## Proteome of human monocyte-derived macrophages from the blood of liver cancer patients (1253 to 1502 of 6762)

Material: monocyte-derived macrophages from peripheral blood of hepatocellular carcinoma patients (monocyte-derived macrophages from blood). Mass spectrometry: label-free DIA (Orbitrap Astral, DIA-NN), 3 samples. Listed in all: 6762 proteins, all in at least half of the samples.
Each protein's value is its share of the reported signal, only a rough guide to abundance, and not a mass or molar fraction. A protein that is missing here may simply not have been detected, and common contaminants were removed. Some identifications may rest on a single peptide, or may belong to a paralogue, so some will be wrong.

| rank | symbol | protein id | description | share (ppm) | detected in |
| --- | --- | --- | --- | --- | --- |
| 1253 | RECQL | P46063 | ATP-dependent DNA helicase Q1 | 130 | 3/3 |
| 1254 | PRXL2A | Q9BRX8 | Peroxiredoxin-like 2A | 130 | 3/3 |
| 1255 | EXOSC10 | Q01780 | Exosome complex component 10 | 130 | 3/3 |
| 1256 | ACADS | P16219 | Short-chain specific acyl-CoA dehydrogenase, mitochondrial | 130 | 3/3 |
| 1257 | DOCK2 | Q92608 | Dedicator of cytokinesis protein 2 | 130 | 3/3 |
| 1258 | YARS2 | Q9Y2Z4 | Tyrosine--tRNA ligase, mitochondrial | 130 | 3/3 |
| 1259 | BCAT2 | O15382 | Branched-chain-amino-acid aminotransferase, mitochondrial | 130 | 3/3 |
| 1260 | PPP2CA | P67775 | Serine/threonine-protein phosphatase 2A catalytic subunit alpha isoform | 130 | 3/3 |
| 1261 | ITGAD | Q13349 | Integrin alpha-D | 130 | 3/3 |
| 1262 | OTUB1 | Q96FW1 | Ubiquitin thioesterase OTUB1 | 130 | 3/3 |
| 1263 | HMGA2 | P52926 | High mobility group protein HMGI-C | 130 | 3/3 |
| 1264 | PHLDB1 | Q86UU1 | Pleckstrin homology-like domain family B member 1 | 130 | 3/3 |
| 1265 | CEP162 | Q5TB80 | Centrosomal protein of 162 kDa | 130 | 3/3 |
| 1266 | FKBP5 | Q13451 | Peptidyl-prolyl cis-trans isomerase FKBP5 | 130 | 3/3 |
| 1267 | TIMM10 | P62072 | Mitochondrial import inner membrane translocase subunit Tim10 | 130 | 3/3 |
| 1268 | BCL2L13 | Q9BXK5 | Bcl-2-like protein 13 | 130 | 3/3 |
| 1269 | RAB22A | Q9UL26 | Ras-related protein Rab-22A | 130 | 3/3 |
| 1270 | MCCC2 | Q9HCC0 | Methylcrotonoyl-CoA carboxylase beta chain, mitochondrial | 130 | 3/3 |
| 1271 | GOSR2 | O14653 | Golgi SNAP receptor complex member 2 | 130 | 3/3 |
| 1272 | NCBP2 | P52298 | Nuclear cap-binding protein subunit 2 | 130 | 3/3 |
| 1273 | PLEK | P08567 | Pleckstrin | 130 | 3/3 |
| 1274 | HIBADH | P31937 | 3-hydroxyisobutyrate dehydrogenase, mitochondrial | 130 | 3/3 |
| 1275 | PLP2 | Q04941 | Proteolipid protein 2 | 130 | 3/3 |
| 1276 | MRPL47 | Q9HD33 | Large ribosomal subunit protein uL29m | 130 | 3/3 |
| 1277 | PSMD11 | O00231 | 26S proteasome non-ATPase regulatory subunit 11 | 130 | 3/3 |
| 1278 | CSK | P41240 | Tyrosine-protein kinase CSK | 130 | 3/3 |
| 1279 | DPM1 | O60762 | Dolichol-phosphate mannosyltransferase subunit 1 | 130 | 3/3 |
| 1280 | HCFC1 | A6NEM2 | Host cell factor C1 | 130 | 3/3 |
| 1281 | RPL32 | P62910 | Large ribosomal subunit protein eL32 | 130 | 3/3 |
| 1282 | NDUFB5 | H0Y886 | NADH dehydrogenase [ubiquinone] 1 beta subcomplex subunit 5, mitochondrial | 130 | 3/3 |
| 1283 | TXNL1 | O43396 | Thioredoxin-like protein 1 | 130 | 3/3 |
| 1284 | NUP160 | A0A8V8NBT1 | Nucleoporin 160 | 130 | 3/3 |
| 1285 | TMEM192 | Q8IY95 | Transmembrane protein 192 | 130 | 3/3 |
| 1286 | MTA2 | O94776 | Metastasis-associated protein MTA2 | 130 | 3/3 |
| 1287 | MRRF | Q96E11 | Ribosome-recycling factor, mitochondrial | 130 | 3/3 |
| 1288 | ABHD14B | Q96IU4 | Putative protein-lysine deacylase ABHD14B | 130 | 3/3 |
| 1289 | HSDL2 | Q6YN16 | Hydroxysteroid dehydrogenase-like protein 2 | 130 | 3/3 |
| 1290 | P3H2 | Q8IVL5 | Prolyl 3-hydroxylase 2 | 130 | 3/3 |
| 1291 | CD99 | P14209 | CD99 antigen | 130 | 3/3 |
| 1292 | ENPP4 | Q9Y6X5 | Bis(5'-adenosyl)-triphosphatase ENPP4 | 130 | 3/3 |
| 1293 | TMEM115 | Q12893 | Transmembrane protein 115 | 130 | 3/3 |
| 1294 | CLIC4 | Q9Y696 | Chloride intracellular channel protein 4 | 130 | 3/3 |
| 1295 | CDC5L | Q99459 | Cell division cycle 5-like protein | 130 | 3/3 |
| 1296 | PSMB2 | P49721 | Proteasome subunit beta type-2 | 130 | 3/3 |
| 1297 | SCO1 | O75880 | Protein SCO1 homolog, mitochondrial | 130 | 3/3 |
| 1298 | POLG2 | Q9UHN1 | DNA polymerase subunit gamma-2 | 130 | 3/3 |
| 1299 | TYMP | A0A494C0L6 | Thymidine phosphorylase | 130 | 3/3 |
| 1300 | ARHGAP1 | Q07960 | Rho GTPase-activating protein 1 | 130 | 3/3 |
| 1301 | EVI2B | P34910 | Protein EVI2B | 130 | 3/3 |
| 1302 | ARL6IP5 | O75915 | PRA1 family protein 3 | 120 | 3/3 |
| 1303 | SSBP1 | Q04837 | Single-stranded DNA-binding protein, mitochondrial | 120 | 3/3 |
| 1304 | PPIE | Q9UNP9 | Peptidyl-prolyl cis-trans isomerase E | 120 | 3/3 |
| 1305 | ALOX5AP | P20292 | Arachidonate 5-lipoxygenase-activating protein | 120 | 3/3 |
| 1306 | ADAMTSL4 | Q6UY14 | ADAMTS-like protein 4 | 120 | 3/3 |
| 1307 | MRPL22 | Q9NWU5 | Large ribosomal subunit protein uL22m | 120 | 3/3 |
| 1308 | PSMC1 | P62191 | 26S proteasome regulatory subunit 4 | 120 | 3/3 |
| 1309 | UQCC2 | Q9BRT2 | Ubiquinol-cytochrome c reductase complex assembly factor 2 | 120 | 3/3 |
| 1310 | BRIX1 | Q8TDN6 | Ribosome biogenesis protein BRX1 homolog | 120 | 3/3 |
| 1311 | OR1M1 | Q8NGA1 | Olfactory receptor 1M1 | 120 | 3/3 |
| 1312 | IFI16 | Q16666 | Gamma-interferon-inducible protein 16 | 120 | 3/3 |
| 1313 | ADPGK | Q9BRR6 | ADP-dependent glucokinase | 120 | 3/3 |
| 1314 | EMG1 | Q92979 | Ribosomal RNA small subunit methyltransferase NEP1 | 120 | 3/3 |
| 1315 | CCDC47 | Q96A33 | PAT complex subunit CCDC47 | 120 | 3/3 |
| 1316 | UPP1 | Q16831 | Uridine phosphorylase 1 | 120 | 3/3 |
| 1317 | ATP5MK | Q96IX5 | ATP synthase F(0) complex subunit k, mitochondrial | 120 | 3/3 |
| 1318 | PML | P29590 | Protein PML | 120 | 3/3 |
| 1319 | SMARCC1 | Q92922 | SWI/SNF complex subunit SMARCC1 | 120 | 3/3 |
| 1320 | OS9 | Q13438 | Protein OS-9 | 120 | 3/3 |
| 1321 | NENF | Q9UMX5 | Neudesin | 120 | 3/3 |
| 1322 | LSM3 | P62310 | U6 snRNA-associated Sm-like protein LSm3 | 120 | 3/3 |
| 1323 | TARDBP | K7EJ99 | TAR DNA binding protein | 120 | 3/3 |
| 1324 | LARS1 | Q9P2J5 | Leucine--tRNA ligase, cytoplasmic | 120 | 3/3 |
| 1325 | ABCD1 | P33897 | ATP-binding cassette sub-family D member 1 | 120 | 3/3 |
| 1326 | SEC61G | P60059 | Protein transport protein Sec61 subunit gamma | 120 | 3/3 |
| 1327 | RAE1 | P78406 | mRNA export factor RAE1 | 120 | 3/3 |
| 1328 | DHCR24 | Q15392 | Delta(24)-sterol reductase | 120 | 3/3 |
| 1329 | DAD1 | P61803 | Dolichyl-diphosphooligosaccharide--protein glycosyltransferase subunit DAD1 | 120 | 3/3 |
| 1330 | TST | Q16762 | Thiosulfate sulfurtransferase | 120 | 3/3 |
| 1331 | TPM2 | A7XZE4 | Beta tropomyosin isoform | 120 | 3/3 |
| 1332 | YWHAH | Q04917 | 14-3-3 protein eta | 120 | 3/3 |
| 1333 | NDUFAB1 | O14561 | Acyl carrier protein, mitochondrial | 120 | 3/3 |
| 1334 | SQLE | Q14534 | Squalene monooxygenase | 120 | 3/3 |
| 1335 | PYCR2 | Q96C36 | Pyrroline-5-carboxylate reductase 2 | 120 | 3/3 |
| 1336 | ACIN1 | S4R3H4 | Apoptotic chromatin condensation inducer 1 | 120 | 3/3 |
| 1337 | SEPHS1 | P49903 | Selenide, water dikinase 1 | 120 | 3/3 |
| 1338 | SCPEP1 | Q9HB40 | Retinoid-inducible serine carboxypeptidase | 120 | 3/3 |
| 1339 | NUP54 | Q7Z3B4 | Nucleoporin p54 | 120 | 3/3 |
| 1340 | RP2 | O75695 | Protein XRP2 | 120 | 3/3 |
| 1341 | ECM1 | Q16610 | Extracellular matrix protein 1 | 120 | 3/3 |
| 1342 | NDUFB6 | O95139 | NADH dehydrogenase [ubiquinone] 1 beta subcomplex subunit 6 | 120 | 3/3 |
| 1343 | COPB1 | P53618 | Coatomer subunit beta | 120 | 3/3 |
| 1344 | BCAP29 | H7C5E2 | B-cell receptor-associated protein | 120 | 3/3 |
| 1345 | CERS2 | Q96G23 | Ceramide synthase 2 | 120 | 3/3 |
| 1346 | CHMP4B | Q9H444 | Charged multivesicular body protein 4b | 120 | 3/3 |
| 1347 | POLR2E | P19388 | DNA-directed RNA polymerases I, II, and III subunit RPABC1 | 120 | 3/3 |
| 1348 | ENY2 | Q9NPA8 | Transcription and mRNA export factor ENY2 | 120 | 3/3 |
| 1349 | FXR2 | A0A994J7P9 | FMR1 autosomal homolog 2 | 120 | 3/3 |
| 1350 | ADAM17 | P78536 | Disintegrin and metalloproteinase domain-containing protein 17 | 120 | 3/3 |
| 1351 | EIF1B | O60739 | Eukaryotic translation initiation factor 1b | 120 | 3/3 |
| 1352 | NDUFA3 | O95167 | NADH dehydrogenase [ubiquinone] 1 alpha subcomplex subunit 3 | 120 | 3/3 |
| 1353 | TARBP1 | Q13395 | tRNA (guanosine(18)-2'-O)-methyltransferase TARBP1 | 120 | 2/3 |
| 1354 | BAZ1B | Q9UIG0 | Tyrosine-protein kinase BAZ1B | 120 | 3/3 |
| 1355 | CSTF2T | Q9H0L4 | Cleavage stimulation factor subunit 2 tau variant | 120 | 3/3 |
| 1356 | RCC1L | Q96I51 | RCC1-like G exchanging factor-like protein | 120 | 3/3 |
| 1357 | CPSF6 | Q16630 | Cleavage and polyadenylation specificity factor subunit 6 | 120 | 3/3 |
| 1358 | TMEM33 | P57088 | Transmembrane protein 33 | 120 | 3/3 |
| 1359 | NCSTN | Q92542 | Nicastrin | 120 | 3/3 |
| 1360 | SF3B6 | Q9Y3B4 | Splicing factor 3B subunit 6 | 120 | 3/3 |
| 1361 | SDF2 | Q99470 | Stromal cell-derived factor 2 | 120 | 3/3 |
| 1362 | CHID1 | Q9BWS9 | Chitinase domain-containing protein 1 | 120 | 3/3 |
| 1363 | SLC35A4 | L0R6Q1 | SLC35A4 upstream open reading frame protein | 120 | 3/3 |
| 1364 | OSTM1 | Q86WC4 | Osteopetrosis-associated transmembrane protein 1 | 120 | 3/3 |
| 1365 | TRMT10C | Q7L0Y3 | tRNA methyltransferase 10 homolog C | 120 | 3/3 |
| 1366 | CD9 | P21926 | CD9 antigen | 120 | 3/3 |
| 1367 | RPL21 | P46778 | Large ribosomal subunit protein eL21 | 120 | 3/3 |
| 1368 | CPSF1 | Q10570 | Cleavage and polyadenylation specificity factor subunit 1 | 120 | 3/3 |
| 1369 | DARS2 | Q6PI48 | Aspartate--tRNA ligase, mitochondrial | 120 | 3/3 |
| 1370 | MRPL1 | Q9BYD6 | Large ribosomal subunit protein uL1m | 120 | 3/3 |
| 1371 | ECHDC1 | Q9NTX5 | Ethylmalonyl-CoA decarboxylase | 120 | 3/3 |
| 1372 | ARF4 | P18085 | ADP-ribosylation factor 4 | 120 | 3/3 |
| 1373 | TRIM6-TRIM34 | B2RNG4 | TRIM6-TRIM34 readthrough | 120 | 3/3 |
| 1374 | SACM1L | Q9NTJ5 | Phosphatidylinositol-3-phosphatase SAC1 | 120 | 3/3 |
| 1375 | NDUFAF4 | Q9P032 | NADH dehydrogenase [ubiquinone] 1 alpha subcomplex assembly factor 4 | 120 | 3/3 |
| 1376 | ATP2B1 | P20020 | Plasma membrane calcium-transporting ATPase 1 | 120 | 3/3 |
| 1377 | TFAM | Q00059 | Transcription factor A, mitochondrial | 120 | 3/3 |
| 1378 | CSNK2B | P67870 | Casein kinase II subunit beta | 120 | 3/3 |
| 1379 | H0YC42 | H0YC42 | Tumor protein D52 | 120 | 3/3 |
| 1380 | STK10 | O94804 | Serine/threonine-protein kinase 10 | 120 | 3/3 |
| 1381 | CELF2 | O95319 | CUGBP Elav-like family member 2 | 120 | 3/3 |
| 1382 | LGALS3BP | Q08380 | Galectin-3-binding protein | 120 | 3/3 |
| 1383 | RBBP7 | Q5JP01 | RB binding protein 7, chromatin remodeling factor | 120 | 3/3 |
| 1384 | MYO1E | Q12965 | Unconventional myosin-Ie | 120 | 3/3 |
| 1385 | CSTF2 | P33240 | Cleavage stimulation factor subunit 2 | 120 | 3/3 |
| 1386 | TTYH3 | Q9C0H2 | Protein tweety homolog 3 | 120 | 3/3 |
| 1387 | TM9SF4 | Q92544 | Transmembrane 9 superfamily member 4 | 120 | 3/3 |
| 1388 | LPCAT2 | Q7L5N7 | Lysophosphatidylcholine acyltransferase 2 | 120 | 3/3 |
| 1389 | PITRM1 | Q5JRX3 | Presequence protease, mitochondrial | 120 | 3/3 |
| 1390 | B4DLN1 | B4DLN1 | cDNA FLJ60124, highly similar to Mitochondrial dicarboxylate carrier | 110 | 3/3 |
| 1391 | ST13 | P50502 | Hsc70-interacting protein | 110 | 3/3 |
| 1392 | ARL8A | Q96BM9 | ADP-ribosylation factor-like protein 8A | 110 | 3/3 |
| 1393 | ATP13A1 | Q9HD20 | Endoplasmic reticulum transmembrane helix translocase | 110 | 3/3 |
| 1394 | HTRA2 | O43464 | Serine protease HTRA2, mitochondrial | 110 | 3/3 |
| 1395 | ACTR3B | Q9P1U1 | Actin-related protein 3B | 110 | 3/3 |
| 1396 | CD58 | P19256 | Lymphocyte function-associated antigen 3 | 110 | 3/3 |
| 1397 | PLA2G15 | Q8NCC3 | Lysosomal phospholipase A and acyltransferase | 110 | 3/3 |
| 1398 | FASN | P49327 | Fatty acid synthase | 110 | 3/3 |
| 1399 | ELOB | Q15370 | Elongin-B | 110 | 3/3 |
| 1400 | NDUFS7 | O75251 | NADH dehydrogenase [ubiquinone] iron-sulfur protein 7, mitochondrial | 110 | 3/3 |
| 1401 | ERGIC1 | Q969X5 | Endoplasmic reticulum-Golgi intermediate compartment protein 1 | 110 | 3/3 |
| 1402 | NANS | Q9NR45 | N-acetylneuraminate-9-phosphate synthase | 110 | 3/3 |
| 1403 | ANKRD17 | O75179 | Ankyrin repeat domain-containing protein 17 | 110 | 3/3 |
| 1404 | PSMC4 | P43686 | 26S proteasome regulatory subunit 6B | 110 | 3/3 |
| 1405 | ZFR | Q96KR1 | Zinc finger RNA-binding protein | 110 | 3/3 |
| 1406 | CRIP1 | P50238 | Cysteine-rich protein 1 | 110 | 3/3 |
| 1407 | AP2S1 | P53680 | AP-2 complex subunit sigma | 110 | 3/3 |
| 1408 | UBA2 | Q9UBT2 | SUMO-activating enzyme subunit 2 | 110 | 3/3 |
| 1409 | PSMB8 | P28062 | Proteasome subunit beta type-8 | 110 | 3/3 |
| 1410 | WASH3P | C4AMC7 | Putative WAS protein family homolog 3 | 110 | 3/3 |
| 1411 | SDF4 | Q9BRK5 | 45 kDa calcium-binding protein | 110 | 3/3 |
| 1412 | PIGS | Q96S52 | GPI-anchor transamidase component PIGS | 110 | 3/3 |
| 1413 | CREG1 | O75629 | Protein CREG1 | 110 | 3/3 |
| 1414 | SF3A2 | Q15428 | Splicing factor 3A subunit 2 | 110 | 3/3 |
| 1415 | SRM | P19623 | Spermidine synthase | 110 | 3/3 |
| 1416 | SNTB1 | Q13884 | Beta-1-syntrophin | 110 | 3/3 |
| 1417 | TEX264 | Q9Y6I9 | Testis-expressed protein 264 | 110 | 3/3 |
| 1418 | DHRS7 | Q9Y394 | Dehydrogenase/reductase SDR family member 7 | 110 | 3/3 |
| 1419 | PDHX | O00330 | Pyruvate dehydrogenase protein X component, mitochondrial | 110 | 3/3 |
| 1420 | RAP2B | P61225 | Ras-related protein Rap-2b | 110 | 3/3 |
| 1421 | ILK | Q13418 | Scaffold protein ILK | 110 | 3/3 |
| 1422 | CHD3 | Q12873 | Chromodomain-helicase-DNA-binding protein 3 | 110 | 3/3 |
| 1423 | SNRPC | P09234 | U1 small nuclear ribonucleoprotein C | 110 | 3/3 |
| 1424 | MAT2B | Q9NZL9 | Methionine adenosyltransferase 2 subunit beta | 110 | 3/3 |
| 1425 | SERPINC1 | P01008 | Antithrombin-III | 110 | 3/3 |
| 1426 | STXBP3 | O00186 | Syntaxin-binding protein 3 | 110 | 3/3 |
| 1427 | AP2M1 | Q96CW1 | AP-2 complex subunit mu | 110 | 3/3 |
| 1428 | TK2 | O00142 | Thymidine kinase 2, mitochondrial | 110 | 3/3 |
| 1429 | LSM6 | P62312 | U6 snRNA-associated Sm-like protein LSm6 | 110 | 3/3 |
| 1430 | GRB2 | P62993 | Growth factor receptor-bound protein 2 | 110 | 3/3 |
| 1431 | SRRT | Q9BXP5 | Serrate RNA effector molecule homolog | 110 | 3/3 |
| 1432 | WDR35 | Q9P2L0 | WD repeat-containing protein 35 | 110 | 3/3 |
| 1433 | PNPT1 | Q8TCS8 | Polyribonucleotide nucleotidyltransferase 1, mitochondrial | 110 | 3/3 |
| 1434 | GAR1 | Q9NY12 | H/ACA ribonucleoprotein complex subunit 1 | 110 | 3/3 |
| 1435 | RAB13 | P51153 | Ras-related protein Rab-13 | 110 | 3/3 |
| 1436 | FEN1 | P39748 | Flap endonuclease 1 | 110 | 3/3 |
| 1437 | AFG2A | Q8NB90 | ATPase family gene 2 protein homolog A | 110 | 3/3 |
| 1438 | SSR3 | Q9UNL2 | Translocon-associated protein subunit gamma | 110 | 3/3 |
| 1439 | ALDH1L2 | Q3SY69 | Mitochondrial 10-formyltetrahydrofolate dehydrogenase | 110 | 3/3 |
| 1440 | LYAR | Q9NX58 | Cell growth-regulating nucleolar protein | 110 | 3/3 |
| 1441 | RPL28 | H0YKD8 | Large ribosomal subunit protein eL28 | 110 | 3/3 |
| 1442 | ARSB | P15848 | Arylsulfatase B | 110 | 3/3 |
| 1443 | THBS1 | P07996 | Thrombospondin-1 | 110 | 3/3 |
| 1444 | PSMB3 | P49720 | Proteasome subunit beta type-3 | 110 | 3/3 |
| 1445 | HMOX2 | P30519 | Heme oxygenase 2 | 110 | 3/3 |
| 1446 | FAM3A | P98173 | Protein FAM3A | 110 | 3/3 |
| 1447 | PSMD4 | Q5VWC4 | 26S proteasome non-ATPase regulatory subunit 4 | 110 | 3/3 |
| 1448 | LSM4 | Q9Y4Z0 | U6 snRNA-associated Sm-like protein LSm4 | 110 | 3/3 |
| 1449 | SH3BGRL | O75368 | Adapter SH3BGRL | 110 | 3/3 |
| 1450 | NADK2 | Q4G0N4 | NAD kinase 2, mitochondrial | 110 | 3/3 |
| 1451 | CLPB | Q9H078 | Mitochondrial disaggregase | 110 | 3/3 |
| 1452 | ATP8B4 | Q8TF62 | Probable phospholipid-transporting ATPase IM | 110 | 3/3 |
| 1453 | CBX1 | P83916 | Chromobox protein homolog 1 | 110 | 3/3 |
| 1454 | SNX5 | Q9Y5X3 | Sorting nexin-5 | 110 | 3/3 |
| 1455 | GSR | P00390 | Glutathione reductase, mitochondrial | 110 | 3/3 |
| 1456 | ARF6 | P62330 | ADP-ribosylation factor 6 | 110 | 3/3 |
| 1457 | RARS2 | Q5T160 | Probable arginine--tRNA ligase, mitochondrial | 110 | 3/3 |
| 1458 | EIF4H | A0A7I2V385 | Eukaryotic translation initiation factor 4H | 110 | 3/3 |
| 1459 | CPNE3 | O75131 | Copine-3 | 110 | 3/3 |
| 1460 | NPEPPS | P55786 | Puromycin-sensitive aminopeptidase | 110 | 3/3 |
| 1461 | PAFAH1B2 | P68402 | Platelet-activating factor acetylhydrolase IB subunit alpha2 | 110 | 3/3 |
| 1462 | SMU1 | Q2TAY7 | WD40 repeat-containing protein SMU1 | 110 | 3/3 |
| 1463 | ALG5 | Q9Y673 | Dolichyl-phosphate beta-glucosyltransferase | 110 | 3/3 |
| 1464 | NUTF2 | P61970 | Nuclear transport factor 2 | 110 | 3/3 |
| 1465 | AHSA1 | O95433 | Activator of 90 kDa heat shock protein ATPase homolog 1 | 110 | 3/3 |
| 1466 | CISD2 | Q8N5K1 | CDGSH iron-sulfur domain-containing protein 2 | 110 | 3/3 |
| 1467 | USP14 | P54578 | Ubiquitin carboxyl-terminal hydrolase 14 | 110 | 3/3 |
| 1468 | RTRAF | Q9Y224 | RNA transcription, translation and transport factor protein | 110 | 3/3 |
| 1469 | MRPL23 | Q16540 | Large ribosomal subunit protein uL23m | 110 | 3/3 |
| 1470 | TSFM | P43897 | Elongation factor Ts, mitochondrial | 110 | 3/3 |
| 1471 | RDH14 | Q9HBH5 | Retinol dehydrogenase 14 | 110 | 3/3 |
| 1472 | RER1 | O15258 | Protein RER1 | 110 | 3/3 |
| 1473 | ISOC2 | Q96AB3 | Isochorismatase domain-containing protein 2 | 110 | 3/3 |
| 1474 | MTHFD1 | A0A8V8TL46 | C-1-tetrahydrofolate synthase, cytoplasmic | 110 | 3/3 |
| 1475 | ATP2B3 | Q16720 | Plasma membrane calcium-transporting ATPase 3 | 110 | 3/3 |
| 1476 | NDUFB8 | O95169 | NADH dehydrogenase [ubiquinone] 1 beta subcomplex subunit 8, mitochondrial | 110 | 3/3 |
| 1477 | PSMD14 | O00487 | 26S proteasome non-ATPase regulatory subunit 14 | 110 | 3/3 |
| 1478 | EIF2S1 | P05198 | Eukaryotic translation initiation factor 2 subunit 1 | 110 | 3/3 |
| 1479 | PNMA2 | Q9UL42 | Paraneoplastic antigen Ma2 | 110 | 3/3 |
| 1480 | NOP16 | Q9Y3C1 | Nucleolar protein 16 | 110 | 3/3 |
| 1481 | UBQLN1 | Q9UMX0 | Ubiquilin-1 | 110 | 3/3 |
| 1482 | BID | P55957 | BH3-interacting domain death agonist | 110 | 3/3 |
| 1483 | APOD | P05090 | Apolipoprotein D | 110 | 3/3 |
| 1484 | DYNLL2 | Q96FJ2 | Dynein light chain 2, cytoplasmic | 110 | 3/3 |
| 1485 | PRPS2 | P11908 | Ribose-phosphate pyrophosphokinase 2 | 110 | 3/3 |
| 1486 | CLTB | P09497 | Clathrin light chain B | 110 | 3/3 |
| 1487 | PRPS1 | P60891 | Ribose-phosphate pyrophosphokinase 1 | 110 | 3/3 |
| 1488 | TRIP10 | Q15642 | Cdc42-interacting protein 4 | 110 | 3/3 |
| 1489 | ACAT2 | Q9BWD1 | Acetyl-CoA acetyltransferase, cytosolic | 110 | 3/3 |
| 1490 | PPCS | Q9HAB8 | Phosphopantothenate--cysteine ligase | 110 | 3/3 |
| 1491 | PSMD8 | P48556 | 26S proteasome non-ATPase regulatory subunit 8 | 100 | 3/3 |
| 1492 | BCKDHA | P12694 | 2-oxoisovalerate dehydrogenase subunit alpha, mitochondrial | 100 | 3/3 |
| 1493 | RRP1 | P56182 | Ribosomal RNA processing protein 1 homolog A | 100 | 3/3 |
| 1494 | ACOT8 | E9PJN0 | palmitoyl-CoA hydrolase | 100 | 3/3 |
| 1495 | NDUFB1 | O75438 | NADH dehydrogenase [ubiquinone] 1 beta subcomplex subunit 1 | 100 | 3/3 |
| 1496 | PDXK | O00764 | Pyridoxal kinase | 100 | 3/3 |
| 1497 | EBP | Q15125 | 3-beta-hydroxysteroid-Delta(8),Delta(7)-isomerase | 100 | 3/3 |
| 1498 | YARS1 | P54577 | Tyrosine--tRNA ligase, cytoplasmic | 100 | 3/3 |
| 1499 | PTPN12 | Q05209 | Tyrosine-protein phosphatase non-receptor type 12 | 100 | 3/3 |
| 1500 | CARS2 | Q9HA77 | Probable cysteine--tRNA ligase, mitochondrial | 100 | 3/3 |
| 1501 | MSRA | Q9UJ68 | Mitochondrial peptide methionine sulfoxide reductase | 100 | 3/3 |
| 1502 | FAM3C | Q92520 | Protein FAM3C | 100 | 3/3 |